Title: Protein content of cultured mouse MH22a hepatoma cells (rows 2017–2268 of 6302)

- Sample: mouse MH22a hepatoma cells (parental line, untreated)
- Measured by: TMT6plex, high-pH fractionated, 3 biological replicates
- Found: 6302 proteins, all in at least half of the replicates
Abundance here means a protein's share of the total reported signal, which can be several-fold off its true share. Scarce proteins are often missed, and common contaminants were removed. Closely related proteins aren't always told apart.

2017. Constitutive coactivator of PPAR-gamma-like protein 1 (FAM120A) [Q6A0A9]  150 ppm
2018. Serine/threonine-protein phosphatase 1 regulatory subunit 10 (Ppp1r10) [Q80W00]  150 ppm
2019. ATP-dependent RNA helicase DDX51 (Ddx51) [Q6P9R1]  150 ppm
2020. Isoamyl acetate-hydrolyzing esterase 1 homolog (Iah1) [Q9DB29]  150 ppm
2021. Protein Gm20671 (F6TVX7)  150 ppm
2022. Mitogen activated protein kinase kinase kinase 7, isoform CRA_a (Map3k7) [Q543B5]  150 ppm
2023. Small ribosomal subunit protein mS31 (Mrps31) [Q61733]  150 ppm
2024. HIRA-interacting protein 3 (Hirip3) [Q8BLH7]  150 ppm
2025. Syntaxin-binding protein 2 (Stxbp2) [F8WGM5]  140 ppm
2026. Inositol monophosphatase 1 (Impa1) [O55023]  140 ppm
2027. Uroporphyrinogen decarboxylase (Urod) [P70697]  140 ppm
2028. Anaphase-promoting complex subunit 2 (Anapc2) [Q8BZQ7]  140 ppm
2029. Origin recognition complex subunit 2 (Orc2) [Q543F8]  140 ppm
2030. Rho GTPase-activating protein 5 (Arhgap5) [P97393]  140 ppm
2031. Antigen peptide transporter 1 (Tap1) [P21958]  140 ppm
2032. 28S rRNA (cytosine-C(5))-methyltransferase (Nsun5) [Q8K4F6]  140 ppm
2033. 2-aminoethanethiol dioxygenase (Ado) [Q6PDY2]  140 ppm
2034. Small ribosomal subunit protein uS5m (Mrps5) [Q99N87]  140 ppm
2035. RNA-binding protein (Tsn) [Q545E6]  140 ppm
2036. Endophilin-A2 (Sh3gl1) [Q3TRJ7]  140 ppm
2037. Ppfia1 protein (Ppfia1) [B2RXQ2]  140 ppm
2038. PEST proteolytic signal-containing nuclear protein (Pcnp) [Q3UCC5]  140 ppm
2039. CDK5 regulatory subunit-associated protein 3 (Cdk5rap3) [Q99LM2]  140 ppm
2040. CDC23 (Cell division cycle 23, yeast, homolog), isoform CRA_c (Cdc23) [A0A0R4J1W7]  140 ppm
2041. Gamma-tubulin complex component 2 (Tubgcp2) [Q921G8]  140 ppm
2042. General transcription factor 3C polypeptide 4 (Gtf3c4) [Q8BMQ2]  140 ppm
2043. Large ribosomal subunit protein eL30 (Rpl30) [P62889]  140 ppm
2044. Serine/threonine-protein kinase PAK 2 (Pak2) [Q8CIN4]  140 ppm
2045. Adenylate kinase 2, mitochondrial (Ak2) [Q9WTP6]  140 ppm
2046. WD repeat-containing protein 26 (Wdr26) [E0CYH4]  140 ppm
2047. Tubulin-specific chaperone cofactor E-like protein (Tbcel) [Q8C5W3]  140 ppm
2048. Receptor expression-enhancing protein (Reep5) [G3X8R0]  140 ppm
2049. Zinc finger protein 516 (Znf516) [Q7TSH3]  140 ppm
2050. Protein zwilch homolog (Zwilch) [G3X9Z0]  140 ppm
2051. Serine/arginine-rich-splicing factor 4 (Srsf4) [Q542V3]  140 ppm
2052. Calponin (Cnn3) [A0A0G2JDV8]  140 ppm
2053. Arf-GAP with SH3 domain, ANK repeat and PH domain-containing protein 2 (Asap2) [D3YX85]  140 ppm
2054. Cell surface hyaluronidase (Cemip2) [Q5FWI3]  140 ppm
2055. Geranylgeranyl transferase type-2 subunit alpha (Rabggta) [Q9JHK4]  140 ppm
2056. Isocitrate dehydrogenase [NAD] subunit gamma 1, mitochondrial (Idh3g) [P70404]  140 ppm
2057. Thioredoxin-related transmembrane protein 1 (Tmx1) [Q8VBT0]  140 ppm
2058. Activating signal cointegrator 1 complex subunit 2 (Ascc2) [Q91WR3]  140 ppm
2059. Serine/threonine-protein kinase SIK3 (Sik3) [Q6P4S6]  140 ppm
2060. Poly(A)-specific ribonuclease PARN (Parn) [A0A0R4J0P6]  140 ppm
2061. Protein Srsf11 (Srsf11) [E9Q6E5]  140 ppm
2062. Fas apoptotic inhibitory molecule 1 (Faim) [A0A087WRH2]  140 ppm
2063. MCG1407, isoform CRA_a (Rpf2) [G3X926]  140 ppm
2064. Protein Sec24b (Sec24b) [Q80ZX0]  140 ppm
2065. Condensin-2 complex subunit G2 (Ncapg2) [Q6DFV1]  140 ppm
2066. Protein MEMO1 (Memo1) [Q91VH6]  140 ppm
2067. Mitochondrial ornithine transporter 1 (Slc25a15) [Q543E2]  140 ppm
2068. RNA-binding protein 12 (Rbm12) [Q8R4X3]  140 ppm
2069. Intermembrane lipid transfer protein VPS13A (Vps13a) [Q5H8C4]  140 ppm
2070. pre-mRNA 3' end processing protein WDR33 (Wdr33) [Q8K4P0]  140 ppm
2071. Glutathione S-transferase P 1 (Gstp1) [P19157]  140 ppm
2072. Guanine nucleotide-binding protein subunit alpha-13 (Gna13) [P27601]  140 ppm
2073. Septin-10 (Sept10) [A0A0R4J233]  140 ppm
2074. Protein Nbas (Nbas) [E9Q411]  140 ppm
2075. Spermatid perinuclear RNA-binding protein (Strbp) [Q91WM1]  140 ppm
2076. Calmodulin-regulated spectrin-associated protein 2 (Camsap2) [A0A0A6YY67]  140 ppm
2077. Solute carrier family 12 member 4 (Slc12a4) [F8WIJ0]  140 ppm
2078. 3-ketoacyl-CoA thiolase, mitochondrial (Acaa2) [Q8BWT1]  140 ppm
2079. CDC16 cell division cycle 16 homolog (S. cerevisiae), isoform CRA_e (Cdc16) [Q3TI84]  140 ppm
2080. Arginyl-tRNA--protein transferase 1 (Ate1) [Q9Z2A5]  140 ppm
2081. Alpha-centractin (Actr1a) [P61164]  140 ppm
2082. F-box-like/WD repeat-containing protein TBL1X (Tbl1x) [Q9QXE7]  140 ppm
2083. Eukaryotic translation initiation factor 3 subunit J-A (Eif3j1) [Q3UGC7]  140 ppm
2084. Formin-binding protein 1 (Fnbp1) [A2AQ41]  140 ppm
2085. Vacuolar protein sorting-associated protein 51 homolog (Vps51) [Q3UVL4]  140 ppm
2086. Lysophosphatidic acid phosphatase type 6 (Acp6) [Q8BP40]  140 ppm
2087. Quinone oxidoreductase-like protein 1 (Cryzl1) [Q921W4]  140 ppm
2088. Cleavage and polyadenylation specificity factor subunit 2 (Cpsf2) [O35218]  140 ppm
2089. E3 ubiquitin-protein ligase TRIM56 (Trim56) [A0A0R4J0Q6]  140 ppm
2090. Sulfhydryl oxidase 2 (Qsox2) [Q3TMX7]  140 ppm
2091. TRIO and F-actin-binding protein (Triobp) [Q99KW3]  140 ppm
2092. ADP-ribosylation factor-binding protein GGA2 (Gga2) [Q6P5E6]  140 ppm
2093. Aspartyl aminopeptidase (Dnpep) [Q3TVK3]  140 ppm
2094. Protein Rasa1 (Rasa1) [E9PYG6]  140 ppm
2095. GrpE protein homolog 1, mitochondrial (Grpel1) [Q99LP6]  140 ppm
2096. Enoyl-[acyl-carrier-protein] reductase, mitochondrial (Mecr) [Q9DCS3]  140 ppm
2097. Serine/threonine-protein kinase B-raf (Braf) [P28028]  140 ppm
2098. SH3 domain-containing protein 19 (Sh3d19) [Q91X43]  140 ppm
2099. Developmentally-regulated GTP-binding protein 2 (Drg2) [Q9QXB9]  140 ppm
2100. Triacylglycerol hydrolase DDHD2 (Ddhd2) [Q80Y98]  140 ppm
2101. AP complex subunit beta (Ap2b1) [H3BIY9]  140 ppm
2102. KRR1 small subunit processome component homolog (Krr1) [G3UZA0]  140 ppm
2103. Cytochrome b-c1 complex subunit Rieske, mitochondrial (Uqcrfs1) [Q9CR68]  140 ppm
2104. Protein Wiz (Wiz) [F6ZBR8]  140 ppm
2105. Nucleosome assembly protein 1-like 1 (Nap1l1) [E9PW66]  140 ppm
2106. Dolichyl-diphosphooligosaccharide--protein glycosyltransferase subunit STT3A (Stt3a) [P46978]  140 ppm
2107. Actin-related protein 2/3 complex subunit 1B (Arpc1b) [Q91Z25]  140 ppm
2108. FAST kinase domain-containing protein 4 (Tbrg4) [Q91YM4]  140 ppm
2109. Transmembrane 9 superfamily member 2 (Tm9sf2) [P58021]  140 ppm
2110. Cyclin-dependent kinase 13 (Cdk13) [Q69ZA1]  140 ppm
2111. Cyclin-T1 (Ccnt1) [Q9QWV9]  140 ppm
2112. Large ribosomal subunit protein eL21 (Rpl21) [O09167]  140 ppm
2113. DNA-directed RNA polymerases I, II, and III subunit RPABC1 (Polr2e) [Q3V214]  140 ppm
2114. Regulation of nuclear pre-mRNA domain-containing protein 2 (Rprd2) [Q6NXI6]  140 ppm
2115. Heme binding protein 1 (Hebp1) [A0A140T8J4]  140 ppm
2116. F-box and leucine-rich repeat protein 11 (Kdm2a) [F6YRW4]  140 ppm
2117. V-type proton ATPase subunit H (Atp6v1h) [Q8BVE3]  140 ppm
2118. MCG17786, isoform CRA_a (Rfc3) [Q3TKD1]  140 ppm
2119. DnaJ homolog subfamily C member 11 (Dnajc11) [Q5U458]  140 ppm
2120. GTP-binding protein 1 (Gtpbp1) [O08582]  140 ppm
2121. X-ray repair cross-complementing protein 5 (Xrcc5) [P27641]  140 ppm
2122. V-type proton ATPase subunit a (Tcirg1) [Q9JHF5]  140 ppm
2123. Casein kinase II subunit alpha (Csnk2a1) [Q60737]  140 ppm
2124. Ribosomal biogenesis protein LAS1L (Las1l) [A2BE28]  140 ppm
2125. Aftiphilin (Aftph) [Q80WT5]  140 ppm
2126. Protein Dlg5 (Dlg5) [E9Q9I2]  140 ppm
2127. Oxysterol-binding protein (Osbpl3) [D3Z194]  140 ppm
2128. Large ribosomal subunit protein mL44 (Mrpl44) [Q9CY73]  140 ppm
2129. Sulfiredoxin-1 (Srxn1) [A2AQU8]  140 ppm
2130. Protein deacetylase HDAC6 (Hdac6) [Q9Z2V5]  140 ppm
2131. Vesicle-associated membrane protein 7 (Vamp7) [P70280]  140 ppm
2132. SLIT-ROBO Rho GTPase-activating protein 2 (Srgap2) [Q91Z67]  140 ppm
2133. Gem (Nuclear organelle) associated protein 4 (Gemin4) [Q6P6L6]  140 ppm
2134. Kinesin-like protein KIF20A (Kif20a) [P97329]  140 ppm
2135. Large ribosomal subunit protein mL39 (Mrpl39) [Q9JKF7]  140 ppm
2136. Cleavage and polyadenylation specificity factor subunit 5 (Nudt21) [Q9CQF3]  140 ppm
2137. Ribosomal RNA-processing protein 8 (Rrp8) [E9PVA2]  140 ppm
2138. Dedicator of cytokinesis protein 1 (Dock1) [Q8BUR4]  140 ppm
2139. Spliceosome-associated protein CWC27 homolog (Cwc27) [Q3TKY6]  140 ppm
2140. Putative E3 ubiquitin-protein ligase UBR7 (Ubr7) [Q52KC0]  140 ppm
2141. Tyrosine-protein kinase Fer (Fer) [P70451]  140 ppm
2142. Galectin (Lgals7) [Q9CRB1]  140 ppm
2143. Metastasis-associated protein MTA3 (Mta3) [Q3UII8]  140 ppm
2144. Mrto4 protein (Mrto4) [A2AMU9]  140 ppm
2145. Long-chain fatty acid transport protein 3 (Slc27a3) [F7CPA3]  140 ppm
2146. Aflatoxin B1 aldehyde reductase member 2 (Akr7a2) [Q8CG76]  140 ppm
2147. DnaJ homolog subfamily C member 16 (Dnajc16) [Q80TN4]  140 ppm
2148. V-type proton ATPase 116 kDa subunit a 2 (Atp6v0a2) [P15920]  140 ppm
2149. Short/branched chain specific acyl-CoA dehydrogenase, mitochondrial (Acadsb) [Q9DBL1]  140 ppm
2150. Protein LSM12 (Lsm12) [Q9D0R8]  140 ppm
2151. RAF proto-oncogene serine/threonine-protein kinase (Raf1) [Q99N57]  140 ppm
2152. 55 kDa erythrocyte membrane protein (Mpp1) [B7ZCL8]  140 ppm
2153. ATP-dependent RNA helicase DHX33 (Dhx33) [Q80VY9]  140 ppm
2154. Protein regulator of cytokinesis 1 (Prc1) [G3UWQ7]  140 ppm
2155. General transcription factor 3C polypeptide 2 (Gtf3c2) [D3Z7I0]  140 ppm
2156. ATP-dependent RNA helicase DDX3X (Ddx3x) [Q3TQX5]  140 ppm
2157. Ankyrin repeat and SAM domain-containing protein 1A (Anks1a) [P59672]  140 ppm
2158. GRB10-interacting GYF protein 1 (Gigyf1) [Q99MR1]  140 ppm
2159. Protein FAM50A (Fam50a) [Q9WV03]  140 ppm
2160. Acyl-coenzyme A thioesterase 9, mitochondrial (Acot9) [Q9R0X4]  130 ppm
2161. 3-mercaptopyruvate sulfurtransferase (Mpst) [Q99J99]  130 ppm
2162. SH2/SH3 adapter protein Nck1 (Nck1) [Q99M51]  130 ppm
2163. SH3 domain-binding glutamic acid-rich-like protein 3 (Sh3bgrl3) [Q91VW3]  130 ppm
2164. Proteasome subunit beta type-8 (Psmb8) [P28063]  130 ppm
2165. LRP chaperone MESD (Mesd) [Q9ERE7]  130 ppm
2166. U1 small nuclear ribonucleoprotein A (Snrpa) [Q62189]  130 ppm
2167. ADP-ribose glycohydrolase OARD1 (Oard1) [Q8R5F3]  130 ppm
2168. Periodic tryptophan protein 2 homolog (Pwp2) [Q2M1K2]  130 ppm
2169. Dihydropyrimidinase-related protein 2 (Dpysl2) [O08553]  130 ppm
2170. Lysosome-associated membrane glycoprotein 2 (Lamp2) [P17047]  130 ppm
2171. Vacuolar protein sorting-associated protein 29 (Vps29) [D3YYD5]  130 ppm
2172. Iron-sulfur cluster assembly enzyme ISCU (Iscu) [Q9D7P6]  130 ppm
2173. Importin subunit alpha-3 (Kpna4) [A0A0B4J1E7]  130 ppm
2174. Isocitrate dehydrogenase (Idh3b) [Q91VA7]  130 ppm
2175. Lanosterol synthase (Lss) [Q8BLN5]  130 ppm
2176. AP-1 complex subunit beta-1 (Ap1b1) [O35643]  130 ppm
2177. NADP-dependent malic enzyme (Me1) [P06801]  130 ppm
2178. Inositol-3-phosphate synthase 1 (Isyna1) [Q9JHU9]  130 ppm
2179. Kinesin-like protein KIF14 (Kif14) [L0N7N1]  130 ppm
2180. Lysine-specific histone demethylase 1B (Kdm1b) [Q8CIG3]  130 ppm
2181. Stonin-1 (Ston1) [Q8CDJ8]  130 ppm
2182. Digestive organ expansion factor homolog (Diexf) [A0A0R4J114]  130 ppm
2183. Calcium-binding protein 39 (Cab39) [Q06138]  130 ppm
2184. Conserved oligomeric Golgi complex subunit 5 (Cog5) [Q8C0L8]  130 ppm
2185. Protein misato homolog 1 (Msto1) [E9PUB7]  130 ppm
2186. N-alpha-acetyltransferase 50 (Naa50) [Q6PGB6]  130 ppm
2187. 5'-nucleotidase domain-containing protein 3 (Nt5dc3) [Q3UHB1]  130 ppm
2188. Zinc finger protein 512 (Znf512) [Q69Z99]  130 ppm
2189. Serine/threonine-protein kinase RIO2 (Riok2) [Q9CQS5]  130 ppm
2190. Cytochrome c1, heme protein, mitochondrial (Cyc1) [Q9D0M3]  130 ppm
2191. Nucleobindin-1 (Nucb1) [Q02819]  130 ppm
2192. Vasodilator-stimulated phosphoprotein (Vasp) [P70460]  130 ppm
2193. GTPase NRas (Nras) [A0A0G2JGP4]  130 ppm
2194. [F-actin]-monooxygenase MICAL1 (Mical1) [Q8VDP3]  130 ppm
2195. Vacuolar fusion protein CCZ1 homolog (Ccz1) [Q8C1Y8]  130 ppm
2196. Nuclear pore complex protein Nup54 (Nup54) [Q8BTS4]  130 ppm
2197. Polypeptide N-acetylgalactosaminyltransferase 2 (Galnt2) [Q6PB93]  130 ppm
2198. Agrin (Agrn) [M0QWP1]  130 ppm
2199. Kinesin-like protein (Kif3a) [B1AQZ2]  130 ppm
2200. Phosphoserine phosphatase (Psph) [Q99LS3]  130 ppm
2201. Polyadenylate-binding protein 2 (Pabpn1) [D3YUB9]  130 ppm
2202. Macoilin (Maco1) [Q7TQE6]  130 ppm
2203. ATP-binding cassette sub-family C member 5 (Abcc5) [Q9R1X5]  130 ppm
2204. Serine/threonine-protein phosphatase 4 regulatory subunit 1 (Ppp4r1) [E9PX53]  130 ppm
2205. Splicing factor C9orf78 homolog (Q3TQI7)  130 ppm
2206. Translocation protein SEC63 homolog (Sec63) [Q8VHE0]  130 ppm
2207. ELAV-like protein 1 (Elavl1) [P70372]  130 ppm
2208. CTTNBP2 N-terminal-like protein (Cttnbp2nl) [Q99LJ0]  130 ppm
2209. Thioredoxin domain-containing protein 9 (Txndc9) [Q9CQ79]  130 ppm
2210. Protein phosphatase methylesterase 1 (Ppme1) [Q8BVQ5]  130 ppm
2211. Origin recognition complex subunit 3 (Orc3) [Q9JK30]  130 ppm
2212. Histone-binding protein RBBP7 (Rbbp7) [A2AFI9]  130 ppm
2213. EF-hand domain-containing protein D2 (Efhd2) [Q8C845]  130 ppm
2214. Helicase with zinc finger domain 2 (Helz2) [A2AS03]  130 ppm
2215. Myc box-dependent-interacting protein 1 (Bin1) [O08539]  130 ppm
2216. SRSF protein kinase 1 (Srpk1) [O70551]  130 ppm
2217. Oxysterol-binding protein (Osbpl9) [A0A0A6YXH3]  130 ppm
2218. Cytosolic non-specific dipeptidase (Cndp2) [Q9D1A2]  130 ppm
2219. SWI/SNF-related matrix-associated actin-dependent regulator of chromatin subfamily D member 1 (Smarcd1) [Q61466]  130 ppm
2220. CST complex subunit STN1 (Obfc1) [Q3UXU8]  130 ppm
2221. Serum paraoxonase/lactonase 3 (Pon3) [Q62087]  130 ppm
2222. E3 ubiquitin-protein ligase TRIM47 (Trim47) [Q8C0E3]  130 ppm
2223. BAG family molecular chaperone regulator 3 (Bag3) [Q9JLV1]  130 ppm
2224. Serine/threonine-protein phosphatase 4 regulatory subunit 2 (Ppp4r2) [A0A0R4J0U2]  130 ppm
2225. Enolase-phosphatase E1 (Enoph1) [Q8BGB7]  130 ppm
2226. 3'-5' RNA helicase YTHDC2 (Ythdc2) [B2RR83]  130 ppm
2227. Protein Sptbn2 (Sptbn2) [Q68FG2]  130 ppm
2228. NEDD8-activating enzyme E1 catalytic subunit (Uba3) [Q8C878]  130 ppm
2229. PRKR-interacting protein 1 (Prkrip1) [Q9CWV6]  130 ppm
2230. Small nuclear ribonucleoprotein-associated protein B (Snrpb) [P27048]  130 ppm
2231. Elongin-A (Eloa) [Q8CB77]  130 ppm
2232. Clathrin light chain A (Clta) [B1AWE0]  130 ppm
2233. Protein MON2 homolog (Mon2) [Q80TL7]  130 ppm
2234. Protein 2700097O09Rik (2700097O09Rik) [Q6PGK3]  130 ppm
2235. Phosducin-like protein 3 (Pdcl3) [Q8BVF2]  130 ppm
2236. RAC-alpha serine/threonine-protein kinase (Akt1) [P31750]  130 ppm
2237. Torsin-1A-interacting protein 1 (Tor1aip1) [Q921T2]  130 ppm
2238. ARF GTPase-activating protein GIT1 (Git1) [Q5F258]  130 ppm
2239. Tripartite motif-containing protein 3 (Trim3) [Q3TDT0]  130 ppm
2240. Ubiquitin-conjugating enzyme E2 Z (Ube2z) [Q3UE37]  130 ppm
2241. Breast cancer type 1 susceptibility protein homolog (Brca1) [P48754]  130 ppm
2242. E3 ubiquitin/ISG15 ligase TRIM25 (Trim25) [Q5SU71]  130 ppm
2243. Stromal interaction molecule 2 (Stim2) [A5CVE4]  130 ppm
2244. Large ribosomal subunit protein mL45 (Mrpl45) [Q9D0Q7]  130 ppm
2245. Ubiquitin thioesterase OTUB1 (Otub1) [Q7TQI3]  130 ppm
2246. MICOS complex subunit Mic27 (Apool) [Q78IK4]  130 ppm
2247. Ubiquitin-conjugating enzyme E2 L3 (Ube2l3) [P68037]  130 ppm
2248. Exosome complex component MTR3 (Exosc6) [Q8BTW3]  130 ppm
2249. Calcium/calmodulin-dependent protein kinase type II subunit delta (Camk2d) [A0A0G2JGS4]  130 ppm
2250. Eyes absent homolog (Eya3) [Q6P4T3]  130 ppm
2251. Peptidyl-prolyl cis-trans isomerase (Ppil1) [B9EJX8]  130 ppm
2252. Protein 0610037L13Rik (Czib) [A2A8E2]  130 ppm
2253. 28S ribosomal protein S29, mitochondrial (Dap3) [A0A0R4J1B9]  130 ppm
2254. Ribosomal protein S6 kinase alpha-4 (Rps6ka4) [Q9Z2B9]  130 ppm
2255. Dolichyl-phosphate beta-glucosyltransferase (Alg5) [Q9DB25]  130 ppm
2256. Small ribosomal subunit protein mS27 (Mrps27) [Q8BK72]  130 ppm
2257. Solute carrier family 12 member 2 (Slc12a2) [E9QM38]  130 ppm
2258. HSPB1-associated protein 1 (Hspbap1) [Q8BK58]  130 ppm
2259. Dynein axonemal assembly factor 10 (Dnaaf10) [Q8BGF3]  130 ppm
2260. Sodium/potassium-transporting ATPase subunit beta-1 (Atp1b1) [P14094]  130 ppm
2261. Basement membrane-specific heparan sulfate proteoglycan core protein (Hspg2) [E9PZ16]  130 ppm
2262. Tumor protein D54 (Tpd52l2) [A2AUD5]  130 ppm
2263. Formin binding protein 4 (Fnbp4) [A0A0R4IZZ6]  130 ppm
2264. Polypyrimidine tract-binding protein 1 (Ptbp1) [P17225]  130 ppm
2265. Apolipoprotein B receptor (Apobr) [Q8VBT6]  130 ppm
2266. ATP-dependent RNA helicase DDX55 (Ddx55) [E9Q9T6]  130 ppm
2267. Negative elongation factor D (Nelfcd) [Q3TW27]  130 ppm
2268. tRNA N(3)-cytidine methyltransferase METTL6 (Mettl6) [Q8BVH9]  130 ppm